**Igkv8-27 – Immunoglobulin kappa chain variable 8-27 in Mus musculus**

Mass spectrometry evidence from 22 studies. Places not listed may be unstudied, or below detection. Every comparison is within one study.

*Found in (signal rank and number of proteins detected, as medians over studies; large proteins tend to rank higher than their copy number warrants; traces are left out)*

  blood plasma	rank 180 of 340 (7 studies, 58 to 400)
  afferent mesenteric lymph	rank 200 of 330 (1 study)
  efferent mesenteric lymph	rank 230 of 350 (1 study)
  cerebrospinal fluid	rank 610 of 1900 (3 studies, 580 to 780)
  blood plasma (Mus musculus with Candida albicans)	rank 300 of 450 (1 study)
  synovial fluid	rank 880 of 2000 (1 study)
  thoracic aorta	rank 1800 of 7900 (1 study)
  rectus femoris muscle	rank 1200 of 2700 (1 study)
  intestinal epithelial cells	rank 2300 of 7300 (1 study)
  aorta	rank 1900 of 4800 (1 study)
  forepaw	rank 1200 of 1800 (1 study)
  adipose tissue	rank 2500 of 6500 (1 study)
  back skin	rank 2500 of 3600 (1 study)
  pancreas	rank 4900 of 7900 (1 study)

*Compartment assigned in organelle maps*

  nucleus	liver

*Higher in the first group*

  liver of mice; CDAHFD vs regular chow: 2.6× (n=6)
  pancreas of mice; cerulein-induced acute pancreatitis vs sham: 3.2× (n=6)
  spleen of C57BL/6J mice; 4 weeks vs 1 week of age: 5.6× (n=10)

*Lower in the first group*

  cerebrospinal fluid of 3-month-old C57BL/6J mice; pexidartinib (PLX3397) microglia depletion vs untreated control: 2.2× (n=9)